LPP – LIM domain containing preferred translocation partner in lipoma in Bos taurus [E1BMD6]

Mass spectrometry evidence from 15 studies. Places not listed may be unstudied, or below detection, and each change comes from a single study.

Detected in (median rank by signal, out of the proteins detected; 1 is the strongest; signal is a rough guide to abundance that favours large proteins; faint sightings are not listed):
- corpus luteum: rank 340 of 1700 (1 study)
- arcuate nucleus: rank 880 of 4300 (1 study)
- kidney: rank 980 of 5200 (1 study)
- granulosa cells: rank 880 of 4100 (1 study)
- rumen epithelium: rank 770 of 3000 (1 study)
- endometrial epithelial cells: rank 600 of 1700 (1 study)
- testis: rank 1200 of 4400 (1 study)
- myoblasts: rank 1400 of 4800 (1 study)
- anterior pituitary: rank 1300 of 3800 (1 study)
- sperm: rank 920 of 1700 (3 studies, 830 to 1100)
- MDBK cells: rank 1700 of 3100 (1 study)
- MDBK cells (Bos taurus with Caprine alphaherpesvirus 1): rank 1700 of 3100 (1 study)
- blastocyst: rank 1500 of 2300 (1 study)

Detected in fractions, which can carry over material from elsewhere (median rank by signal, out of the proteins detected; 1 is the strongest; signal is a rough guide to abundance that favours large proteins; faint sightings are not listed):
- oviduct, decellularized extracellular matrix: rank 190 of 2500 (1 study)
- ovarian cortex, decellularized extracellular matrix: rank 190 of 1900 (1 study)
- ovarian medulla, decellularized extracellular matrix: rank 220 of 2200 (1 study)
- endometrium, decellularized extracellular matrix: rank 470 of 1900 (1 study)

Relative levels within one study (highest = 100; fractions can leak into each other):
- ovarian cortex decellularized extracellular matrix 100, oviduct decellularized extracellular matrix 100, ovarian medulla decellularized extracellular matrix 95, endometrium decellularized extracellular matrix 30

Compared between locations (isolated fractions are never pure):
- Bos taurus decellularized extracellular matrix; endometrium vs oviduct: 3.2-fold lower (n=10)